Cytoplasmic fraction proteome of mouse C2C12 myoblasts treated with control siRNA (rows 1–267 of 6942)

Mouse C2C12 myoblasts, a line that can be induced to fuse into myotubes, were transfected with a control siRNA against luciferase. The cells were split into cytoplasmic and nuclear fractions, and the cytoplasmic fraction was analysed by label-free mass spectrometry.

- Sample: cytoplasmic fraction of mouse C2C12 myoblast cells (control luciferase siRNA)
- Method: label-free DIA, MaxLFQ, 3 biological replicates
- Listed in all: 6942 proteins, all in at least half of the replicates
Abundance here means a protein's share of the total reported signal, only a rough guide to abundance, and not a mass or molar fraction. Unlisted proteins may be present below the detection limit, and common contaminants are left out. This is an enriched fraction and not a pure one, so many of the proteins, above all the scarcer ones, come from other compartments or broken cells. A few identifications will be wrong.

- Ppia, Peptidyl-prolyl cis-trans isomerase A | 0.63%, usual location: cytoplasm and secreted
- Hsp90ab1, Heat shock protein HSP 90-beta | 0.63%, usual location: cytoplasm and melanosome
- Pkm, Pyruvate kinase PKM | 0.57%, usual location: cytoplasm and nucleus
- Tubb5, Tubulin beta-5 chain | 0.52%, usual location: cytoplasm and cytoskeleton
- Tuba1c, Tubulin alpha-1C chain | 0.51%, usual location: cytoplasm and cytoskeleton
- Eno1, Alpha-enolase | 0.51%, usual location: cytoplasm and cell membrane
- Actg1, Actin, cytoplasmic 2 | 0.51%, usual location: cytoplasm and cytoskeleton
- Eef1a1, Elongation factor 1-alpha 1 | 0.5%, usual location: cytoplasm and nucleus
- Msn, Moesin | 0.45%, usual location: cell membrane and cytoplasm
- Hspa8, Heat shock cognate 71 kDa protein | 0.44%, usual location: cytoplasm and melanosome
- Ldha, L-lactate dehydrogenase A chain | 0.44%, usual location: cytoplasm
- Myh9, Myosin-9 | 0.43%, usual location: cytoplasm and cytoskeleton
- Eef2, Elongation factor 2 | 0.4%, usual location: cytoplasm and nucleus
- Anxa2, Annexin A2 | 0.39%, usual location: secreted and extracellular space
- Ahnak, AHNAK nucleoprotein (desmoyokin) | 0.39%
- Lgals1, Galectin-1 | 0.39%, usual location: secreted and extracellular space
- Pgk1, Phosphoglycerate kinase 1 | 0.38%, usual location: cytoplasm and cytosol
- Rpl27a, Large ribosomal subunit protein uL15 | 0.38%, usual location: cytoplasm
- Mdh2, Malate dehydrogenase, mitochondrial | 0.37%, usual location: mitochondrion
- Flna, Filamin-A | 0.36%, usual location: cytoplasm and cell cortex
- Rps9, Small ribosomal subunit protein uS4 | 0.35%, usual location: cytoplasm and nucleus
- Ywhae, 14-3-3 protein epsilon | 0.34%, usual location: nucleus and cytoplasm
- Atp5f1b, ATP synthase F(1) complex catalytic subunit beta, mitochondrial | 0.34%, usual location: mitochondrion
- Anxa1, Annexin A1 | 0.34%, usual location: nucleus and cytoplasm
- Rps16, Small ribosomal subunit protein uS9 | 0.34%, usual location: cytoplasm and nucleus
- Ywhaz, 14-3-3 protein zeta/delta | 0.33%, usual location: cytoplasm and melanosome
- Atp5f1a, ATP synthase F(1) complex subunit alpha, mitochondrial | 0.33%, usual location: mitochondrion and cell membrane
- Rps27a, Ubiquitin-ribosomal protein eS31 fusion protein | 0.32%, usual location: cytoplasm and nucleus
- Hspb1, Heat shock protein beta-1 | 0.31%, usual location: cytoplasm and nucleus
- Acot7, Cytosolic acyl coenzyme A thioester hydrolase | 0.31%, usual location: cytoplasm and cytosol
- Pfn1, Profilin-1 | 0.3%, usual location: cytoplasm and cytoskeleton
- Aldoa, Fructose-bisphosphate aldolase A | 0.3%, usual location: cytoplasm and myofibril
- Rps14, Small ribosomal subunit protein uS11 | 0.3%, usual location: cytoplasm and nucleus
- Tubb6, Tubulin beta-6 chain | 0.3%, usual location: cytoplasm and cytoskeleton
- Ran, GTP-binding nuclear protein Ran | 0.29%, usual location: nucleus and cytoplasm
- Rpl4, Large ribosomal subunit protein uL4 | 0.27%, usual location: cytoplasm
- Tuba4a, Tubulin alpha-4A chain | 0.27%, usual location: cytoplasm and cytoskeleton
- Nme1, Nucleoside diphosphate kinase A | 0.27%, usual location: cytoplasm and nucleus
- Eif4a1, Eukaryotic initiation factor 4A-I | 0.26%, usual location: cytoplasm and perinuclear region
- Hsp90b1, Endoplasmin | 0.26%, usual location: endoplasmic reticulum and sarcoplasmic reticulum lumen
- Rps3a, Small ribosomal subunit protein eS1 | 0.26%, usual location: cytoplasm and nucleus
- Rpl26, Large ribosomal subunit protein uL24 | 0.26%, usual location: cytoplasm
- Trap1, Heat shock protein 75 kDa, mitochondrial | 0.25%, usual location: mitochondrion
- Prdx1, Peroxiredoxin-1 | 0.25%, usual location: cytoplasm
- Prdx2, Peroxiredoxin-2 | 0.25%, usual location: cytoplasm
- Rps3, Small ribosomal subunit protein uS3 | 0.25%, usual location: cytoplasm and nucleus
- Rpl8, Large ribosomal subunit protein uL2 | 0.25%, usual location: cytoplasm
- Hspa9, Stress-70 protein, mitochondrial | 0.25%, usual location: mitochondrion and nucleus
- Rack1, Small ribosomal subunit protein RACK1 | 0.24%, usual location: cell membrane and cytoplasm
- Rpsa, Small ribosomal subunit protein uS2 | 0.24%, usual location: cell membrane and cytoplasm
- Rpl7, Large ribosomal subunit protein uL30 | 0.23%, usual location: cytoplasm
- Anxa6, Annexin A6 | 0.23%, usual location: cytoplasm and melanosome
- Rpl14, Large ribosomal subunit protein eL14 | 0.23%, usual location: cytoplasm
- Txn, Thioredoxin | 0.23%, usual location: nucleus and cytoplasm
- Rps18, Small ribosomal subunit protein uS13 | 0.23%, usual location: cytoplasm
- Rps25, Small ribosomal subunit protein eS25 | 0.23%, usual location: cytoplasm
- Pdia3, Protein disulfide-isomerase A3 | 0.22%, usual location: endoplasmic reticulum and melanosome
- Rpl19, Large ribosomal subunit protein eL19 | 0.22%, usual location: cytoplasm
- Cltc, Clathrin heavy chain 1 | 0.22%, usual location: cytoplasmic vesicle membrane and membrane
- Calr, Calreticulin | 0.22%, usual location: endoplasmic reticulum and cytoplasm
- Rps11, Small ribosomal subunit protein uS17 | 0.22%, usual location: cytoplasm and nucleus
- Flnb, Filamin-B | 0.22%, usual location: cytoplasm and cell cortex
- Hspa5, Endoplasmic reticulum chaperone BiP | 0.22%, usual location: endoplasmic reticulum and melanosome
- P4hb, Protein disulfide-isomerase | 0.22%, usual location: endoplasmic reticulum and melanosome
- Rps20, Small ribosomal subunit protein uS10 | 0.21%, usual location: cytoplasm
- Hmgb1, High mobility group protein B1 | 0.21%, usual location: nucleus and cytoplasm
- Anxa5, Annexin A5 | 0.21%
- Hspe1, 10 kDa heat shock protein, mitochondrial | 0.21%, usual location: mitochondrion
- Cct8, T-complex protein 1 subunit theta | 0.21%, usual location: cytoplasm and cytoskeleton
- Gapdh, Glyceraldehyde-3-phosphate dehydrogenase | 0.2%, usual location: cytoplasm and cytosol
- Rpl23, Large ribosomal subunit protein uL14 | 0.2%, usual location: cytoplasm
- Rplp0, Large ribosomal subunit protein uL10 | 0.2%, usual location: nucleus and cytoplasm
- Plec, Plectin | 0.2%, usual location: cytoplasm and cytoskeleton
- Rpl35, Large ribosomal subunit protein uL29 | 0.2%, usual location: cytoplasm
- Vcp, Transitional endoplasmic reticulum ATPase | 0.2%, usual location: cytoplasm and cytosol
- Pgam1, Phosphoglycerate mutase 1 | 0.2%
- Actn1, Alpha-actinin-1 | 0.2%, usual location: cytoplasm and cytoskeleton
- Rpl22, Large ribosomal subunit protein eL22 | 0.19%, usual location: cytoplasm
- Arf5, ADP-ribosylation factor 5 | 0.19%, usual location: Golgi and cytoplasm
- Arhgdia, Rho GDP-dissociation inhibitor 1 | 0.19%, usual location: cytoplasm
- Rps12, Small ribosomal subunit protein eS12 | 0.19%, usual location: nucleus and nucleolus
- Rab1b, Ras-related protein Rab-1B | 0.19%, usual location: cytoplasm and membrane
- Rpl12, Large ribosomal subunit protein uL11 | 0.19%, usual location: cytoplasm
- Hnrnpk, Heterogeneous nuclear ribonucleoprotein K | 0.19%, usual location: cytoplasm and nucleus
- Rpl7a, Large ribosomal subunit protein eL8 | 0.19%, usual location: cytoplasm
- Rpl11, Large ribosomal subunit protein uL5 | 0.19%, usual location: nucleus and nucleolus
- Gdi2, Rab GDP dissociation inhibitor beta | 0.19%, usual location: cytoplasm and membrane
- Hsp90aa1, Heat shock protein HSP 90-alpha | 0.18%, usual location: nucleus and cytoplasm
- Serpinh1, Serpin H1 | 0.18%, usual location: endoplasmic reticulum
- Rps13, Small ribosomal subunit protein uS15 | 0.18%, usual location: cytoplasm and nucleus
- Rpl15, Large ribosomal subunit protein eL15 | 0.18%, usual location: cytoplasm
- Vcl, Vinculin | 0.18%, usual location: cell membrane and cell junction
- Rpl31, Large ribosomal subunit protein eL31 | 0.18%, usual location: cytoplasm
- Ncl, Nucleolin | 0.17%, usual location: nucleus and nucleolus
- Fkbp10, Peptidyl-prolyl cis-trans isomerase FKBP10 | 0.17%, usual location: endoplasmic reticulum
- Tubb2b, Tubulin beta-2B chain | 0.17%, usual location: cytoplasm and cytoskeleton
- Stip1, Stress-induced-phosphoprotein 1 | 0.17%, usual location: cytoplasm and nucleus
- Phgdh, D-3-phosphoglycerate dehydrogenase | 0.17%
- Cfl1, Cofilin-1 | 0.17%, usual location: nucleus and cytoplasm
- Rps26, Small ribosomal subunit protein eS26 | 0.16%, usual location: cytoplasm and cytosol
- Rps6, Small ribosomal subunit protein eS6 | 0.16%, usual location: cytoplasm and nucleus
- Esd, S-formylglutathione hydrolase | 0.16%, usual location: cytoplasm and cytoplasmic vesicle
- Hspd1, 60 kDa heat shock protein, mitochondrial | 0.16%, usual location: mitochondrion
- Fscn1, Fascin | 0.16%, usual location: cytoplasm and cytosol
- Rps4x, Small ribosomal subunit protein eS4 | 0.16%, usual location: cytoplasm and nucleus
- Aldh2, Aldehyde dehydrogenase, mitochondrial | 0.16%, usual location: mitochondrion
- Rps7, Small ribosomal subunit protein eS7 | 0.16%, usual location: cytoplasm and cytoskeleton
- Cs, Citrate synthase, mitochondrial | 0.16%, usual location: mitochondrion
- Tln1, Talin-1 | 0.16%, usual location: cell projection and ruffle membrane
- Eno3, Beta-enolase | 0.16%, usual location: cytoplasm
- Rpl6, Large ribosomal subunit protein eL6 | 0.16%, usual location: cytoplasm and cytosol
- Pcbp2, Poly(rC)-binding protein 2 | 0.16%, usual location: nucleus and cytoplasm
- Rps27, Small ribosomal subunit protein eS27 | 0.16%, usual location: cytoplasm and nucleus
- Rps15a, Small ribosomal subunit protein uS8 | 0.16%, usual location: cytoplasm and nucleus
- Pcbp1, Poly(rC)-binding protein 1 | 0.16%, usual location: nucleus and cytoplasm
- Eef1g, Elongation factor 1-gamma | 0.16%
- Got2, Aspartate aminotransferase, mitochondrial | 0.15%, usual location: mitochondrion and cell membrane
- Cyb5r3, NADH-cytochrome b5 reductase 3 | 0.15%, usual location: endoplasmic reticulum and mitochondrion
- Rpl5, Large ribosomal subunit protein uL18 | 0.15%, usual location: cytoplasm and nucleus
- Rps2, Small ribosomal subunit protein uS5 | 0.15%, usual location: cytoplasm and nucleus
- Gsn, Gelsolin | 0.15%, usual location: cytoplasm and cytoskeleton
- Mdh1, Malate dehydrogenase, cytoplasmic | 0.15%, usual location: cytoplasm and cytosol
- Clic1, Chloride intracellular channel protein 1 | 0.15%, usual location: nucleus and cytoplasm
- Rhoa, Transforming protein RhoA | 0.15%, usual location: cell membrane and cytoplasm
- Vat1, Synaptic vesicle membrane protein VAT-1 homolog | 0.14%, usual location: cytoplasm and mitochondrion
- Flnc, Filamin-C | 0.14%, usual location: cytoplasm and membrane
- Rpl13, Large ribosomal subunit protein eL13 | 0.14%, usual location: cytoplasm
- Cald1, Caldesmon 1 | 0.14%
- Ugdh, UDP-glucose 6-dehydrogenase | 0.14%
- Rpl23a, Large ribosomal subunit protein uL23 | 0.14%, usual location: cytoplasm and nucleus
- Septin2, Septin-2 | 0.14%, usual location: cytoplasm and cytoskeleton
- Capg, Macrophage-capping protein | 0.14%, usual location: nucleus and cytoplasm
- Ahcy, Adenosylhomocysteinase | 0.14%, usual location: cytoplasm and melanosome
- Rpl10, Large ribosomal subunit protein uL16 | 0.14%, usual location: cytoplasm
- Tpi1, Triosephosphate isomerase | 0.14%, usual location: cytoplasm
- Eef1d, Elongation factor 1-delta | 0.14%, usual location: nucleus
- Rnh1, Ribonuclease inhibitor | 0.14%, usual location: cytoplasm and nucleus
- Cct6a, T-complex protein 1 subunit zeta | 0.14%, usual location: cytoplasm
- Crip2, Cysteine-rich protein 2 | 0.14%
- Tcp1, T-complex protein 1 subunit alpha | 0.14%, usual location: cytoplasm and cytosol
- Prdx6, Peroxiredoxin-6 | 0.14%, usual location: cytoplasm and lysosome
- Eif1ax, Eukaryotic translation initiation factor 1A, X-chromosomal | 0.14%, usual location: cytoplasm
- Rpl17, Large ribosomal subunit protein uL22 | 0.14%, usual location: cytoplasm
- Cct3, T-complex protein 1 subunit gamma | 0.14%, usual location: cytoplasm
- Serpinb6, Serpin B6 | 0.14%, usual location: cytoplasm
- C4b, Complement C4-B | 0.13%, usual location: secreted and cell surface
- Rpl18, Large ribosomal subunit protein eL18 | 0.13%, usual location: cytoplasm and cytosol
- Rpl36, Large ribosomal subunit protein eL36 | 0.13%, usual location: cytoplasm and cytosol
- Rps24, Small ribosomal subunit protein eS24 | 0.13%, usual location: cytoplasm and nucleus
- Tagln2, Transgelin-2 | 0.13%
- Rpl13a, Large ribosomal subunit protein uL13 | 0.13%, usual location: cytoplasm
- Pdia6, Protein disulfide-isomerase A6 | 0.13%, usual location: endoplasmic reticulum and cell membrane
- Hmgb2, High mobility group protein B2 | 0.13%, usual location: nucleus and chromosome
- Rpl28, Large ribosomal subunit protein eL28 | 0.13%, usual location: cytoplasm
- Dpysl3, Dihydropyrimidinase-related protein 3 | 0.13%, usual location: cytoplasm and cell projection
- Sod1, Superoxide dismutase [Cu-Zn] | 0.13%, usual location: cytoplasm and nucleus
- Rpl10a, Large ribosomal subunit protein uL1 | 0.13%, usual location: cytoplasm
- Myl6, Myosin light polypeptide 6 | 0.13%
- Tubb4b, Tubulin beta-4B chain | 0.13%, usual location: cytoplasm and cytoskeleton
- Rplp2, Large ribosomal subunit protein P2 | 0.13%
- Pgd, 6-phosphogluconate dehydrogenase, decarboxylating | 0.13%, usual location: cytoplasm
- Rpl9, Large ribosomal subunit protein uL6 | 0.12%, usual location: cytoplasm
- Rpl30, Large ribosomal subunit protein eL30 | 0.12%, usual location: cytoplasm
- Ddx5, Probable ATP-dependent RNA helicase DDX5 | 0.12%, usual location: nucleus and nucleolus
- Rps10, Small ribosomal subunit protein eS10 | 0.12%, usual location: cytoplasm and nucleus
- Rps23, Small ribosomal subunit protein uS12 | 0.12%, usual location: cytoplasm and cytosol
- Rab1a, Ras-related protein Rab-1A | 0.12%, usual location: Golgi and endoplasmic reticulum
- G6pdx, Glucose-6-phosphate 1-dehydrogenase X | 0.12%, usual location: cytoplasm and cytosol
- Tpm4, Tropomyosin alpha-4 chain | 0.12%, usual location: cytoplasm and cytoskeleton
- Arpc4, Actin-related protein 2/3 complex subunit 4 | 0.12%, usual location: cytoplasm and cytoskeleton
- Actg2, Actin, gamma-enteric smooth muscle | 0.12%, usual location: cytoplasm and cytoskeleton
- C1qbp, Complement component 1 Q subcomponent-binding protein, mitochondrial | 0.12%, usual location: mitochondrion and nucleus
- Srsf6, Serine/arginine-rich splicing factor 6 | 0.12%, usual location: nucleus
- Prep, Prolyl endopeptidase | 0.12%, usual location: cytoplasm
- Eif3c, Eukaryotic translation initiation factor 3 subunit C | 0.12%, usual location: cytoplasm
- Anxa3, Annexin A3 | 0.12%
- Rpl27, Large ribosomal subunit protein eL27 | 0.12%, usual location: cytoplasm and cytosol
- Ipo5, Importin-5 | 0.12%, usual location: cytoplasm and nucleus
- Rpl18a, Large ribosomal subunit protein eL20 | 0.12%, usual location: cytoplasm
- Pcna, Proliferating cell nuclear antigen | 0.11%, usual location: nucleus
- H1-2, Histone H1.2 | 0.11%, usual location: nucleus and chromosome
- Rps8, Small ribosomal subunit protein eS8 | 0.11%, usual location: cytoplasm and membrane
- Rpl3, Large ribosomal subunit protein uL3 | 0.11%, usual location: nucleus and nucleolus
- Ctsd, Cathepsin D | 0.11%, usual location: lysosome and melanosome
- Cct4, T-complex protein 1 subunit delta | 0.11%, usual location: cytoplasm and melanosome
- Gstp1, Glutathione S-transferase P 1 | 0.11%, usual location: cytoplasm and mitochondrion
- Ywhah, 14-3-3 protein eta | 0.11%, usual location: cytoplasm
- Cct2, T-complex protein 1 subunit beta | 0.11%, usual location: cytoplasm
- Ube2n, Ubiquitin-conjugating enzyme E2 N | 0.11%, usual location: nucleus and cytoplasm
- Slc25a5, ADP/ATP translocase 2 | 0.11%, usual location: mitochondrion and membrane
- Rac1, Ras-related C3 botulinum toxin substrate 1 | 0.11%, usual location: cell membrane and melanosome
- St13, Hsc70-interacting protein | 0.11%, usual location: cytoplasm
- Nap1l1, Nucleosome assembly protein 1-like 1 | 0.11%, usual location: nucleus and cytoplasm
- Ptgs1, Prostaglandin G/H synthase 1 | 0.11%, usual location: microsome membrane and endoplasmic reticulum
- Uba1, Ubiquitin-like modifier-activating enzyme 1 | 0.11%, usual location: cytoplasm and mitochondrion
- Lrrc59, Leucine-rich repeat-containing protein 59 | 0.11%, usual location: microsome membrane and endoplasmic reticulum
- Rps27l, Small ribosomal subunit protein eS27-like | 0.11%
- Prdx5, Peroxiredoxin-5, mitochondrial | 0.11%, usual location: mitochondrion and cytoplasm
- Rps19, Small ribosomal subunit protein eS19 | 0.11%, usual location: cytoplasm and nucleus
- Usp5, Ubiquitin carboxyl-terminal hydrolase 5 | 0.11%, usual location: cytoplasm and stress granule
- Maoa, Amine oxidase [flavin-containing] A | 0.11%, usual location: mitochondrion
- Snd1, Staphylococcal nuclease domain-containing protein 1 | 0.11%, usual location: cytoplasm and nucleus
- Myl12a, Myosin, light chain 12A, regulatory, non-sarcomeric | 0.1%
- Csrp1, Cysteine and glycine-rich protein 1 | 0.1%, usual location: nucleus
- Hnrnpab, Heterogeneous nuclear ribonucleoprotein A/B | 0.1%, usual location: nucleus and cytoplasm
- Cnn3, Calponin-3 | 0.1%
- Psat1, Phosphoserine aminotransferase | 0.1%
- Eif5a, Eukaryotic translation initiation factor 5A-1 | 0.1%, usual location: cytoplasm and nucleus
- Pls3, Plastin-3 | 0.1%, usual location: cytoplasm
- Cct7, T-complex protein 1 subunit eta | 0.1%, usual location: cytoplasm
- Eef1b, Elongation factor 1-beta | 0.1%
- Srsf2, Serine/arginine-rich splicing factor 2 | 0.1%, usual location: nucleus and nucleoplasm
- Ppib, Peptidyl-prolyl cis-trans isomerase B | 0.1%, usual location: endoplasmic reticulum and melanosome
- Dync1h1, Cytoplasmic dynein 1 heavy chain 1 | 0.1%, usual location: cytoplasm and cytoskeleton
- Rab5c, Ras-related protein Rab-5C | 0.099%, usual location: cell membrane and early endosome membrane
- Cstb, Cystatin-B | 0.099%, usual location: cytoplasm
- Srm, Spermidine synthase | 0.098%
- Arf1, ADP-ribosylation factor 1 | 0.098%, usual location: Golgi and synapse
- Septin7, Septin-7 | 0.097%, usual location: cytoplasm and chromosome
- Acaa2, 3-ketoacyl-CoA thiolase, mitochondrial | 0.097%, usual location: mitochondrion
- Cdc42, Cell division control protein 42 homolog | 0.096%, usual location: cell membrane and midbody
- Cand1, Cullin-associated NEDD8-dissociated protein 1 | 0.096%, usual location: cytoplasm and nucleus
- Rab33b, Ras-related protein Rab-33B | 0.095%, usual location: Golgi and preautophagosomal structure membrane
- Nme2, Nucleoside diphosphate kinase B | 0.095%, usual location: cytoplasm and cell projection
- Cacybp, Calcyclin-binding protein | 0.095%, usual location: nucleus and cytoplasm
- Usp14, Ubiquitin carboxyl-terminal hydrolase 14 | 0.095%, usual location: cytoplasm and cell membrane
- Rps5, Small ribosomal subunit protein uS7 | 0.095%, usual location: cytoplasm and nucleus
- Gpi, Glucose-6-phosphate isomerase | 0.094%, usual location: cytoplasm and secreted
- Hnrnph1, Heterogeneous nuclear ribonucleoprotein H | 0.093%, usual location: nucleus and nucleoplasm
- Pa2g4, Proliferation-associated protein 2G4 | 0.093%, usual location: cytoplasm and nucleus
- Wdr1, WD repeat-containing protein 1 | 0.093%, usual location: cytoplasm and cytoskeleton
- Ctnnd1, Catenin delta-1 | 0.092%, usual location: cell junction and adherens junction
- Cryab, Alpha-crystallin B chain | 0.092%, usual location: cytoplasm and cytosol
- Aprt, Adenine phosphoribosyltransferase | 0.092%, usual location: cytoplasm
- Map4, Microtubule-associated protein 4 | 0.091%, usual location: cytoplasm and cytoskeleton
- Eif4h, Eukaryotic translation initiation factor 4H | 0.091%, usual location: cytoplasm and perinuclear region
- Nedd4, E3 ubiquitin-protein ligase NEDD4 | 0.091%, usual location: cytoplasm and nucleus
- Lasp1, LIM and SH3 domain protein 1 | 0.091%, usual location: cytoplasm and cell cortex
- Aco2, Aconitate hydratase, mitochondrial | 0.09%, usual location: mitochondrion
- Rap1b, Ras-related protein Rap-1b | 0.09%, usual location: cell membrane and cytoplasm
- S100a4, Protein S100-A4 | 0.089%, usual location: secreted and nucleus
- Dpysl2, Dihydropyrimidinase-related protein 2 | 0.089%, usual location: cytoplasm and cytosol
- Rab7a, Ras-related protein Rab-7a | 0.089%, usual location: cytoplasmic vesicle and phagosome membrane
- Pabpc1, Polyadenylate-binding protein 1 | 0.089%, usual location: cytoplasm and stress granule
- Etfa, Electron transfer flavoprotein subunit alpha, mitochondrial | 0.088%, usual location: mitochondrion
- Npm1, Nucleophosmin | 0.088%, usual location: nucleus and nucleolus
- Cct5, T-complex protein 1 subunit epsilon | 0.088%, usual location: cytoplasm and cytoskeleton
- Dnaja2, DnaJ homolog subfamily A member 2 | 0.088%, usual location: membrane
- Fkbp1a, Peptidyl-prolyl cis-trans isomerase FKBP1A | 0.088%, usual location: cytoplasm and cytosol
- Lgals3, Galectin-3 | 0.087%, usual location: cytoplasm and nucleus
- Eif4g1, Eukaryotic translation initiation factor 4 gamma 1 | 0.087%, usual location: cytoplasm and nucleus
- Lamp1, Lysosome-associated membrane glycoprotein 1 | 0.087%, usual location: lysosome and endosome membrane
- Ywhag, 14-3-3 protein gamma | 0.086%, usual location: cytoplasm and cytosol
- Rab11b, Ras-related protein Rab-11B | 0.086%, usual location: recycling endosome membrane and cytoplasmic vesicle
- Gna13, Guanine nucleotide-binding protein subunit alpha-13 | 0.086%, usual location: membrane and melanosome
- Cd9, CD9 antigen | 0.086%, usual location: cell membrane and membrane
- Hspa4, Heat shock 70 kDa protein 4 | 0.086%, usual location: cytoplasm
- Hspa1b/Hspa1a, Heat shock 70 kDa protein 1B | 0.086%, usual location: cytoplasm and cytoskeleton
- Rpn2, Dolichyl-diphosphooligosaccharide--protein glycosyltransferase subunit 2 | 0.085%, usual location: endoplasmic reticulum
- Myh14, Myosin-14 | 0.085%
- Rps15, Small ribosomal subunit protein uS19 | 0.085%, usual location: cytoplasm
- Ptges3, Prostaglandin E synthase 3 | 0.085%, usual location: cytoplasm
- Rpl21, Large ribosomal subunit protein eL21 | 0.084%, usual location: cytoplasm and cytosol
- Nqo1, NAD(P)H dehydrogenase [quinone] 1 | 0.084%, usual location: cytoplasm and cytosol
- Ywhab, 14-3-3 protein beta/alpha | 0.084%, usual location: cytoplasm and melanosome
- Fasn, Fatty acid synthase | 0.084%, usual location: cytoplasm and melanosome
- Rpl35a, Large ribosomal subunit protein eL33 | 0.083%, usual location: cytoplasm

Glycolytic enzymes, translation elongation factors, chaperones, tubulins and many ribosomal proteins dominate, and core histones are not among the most abundant entries, consistent with a cytoplasmic extract. Mitochondrial proteins such as ATP synthase subunits, TRAP1, mortalin and malate dehydrogenase 2 are prominent, so the fraction retains organelles rather than being pure cytosol.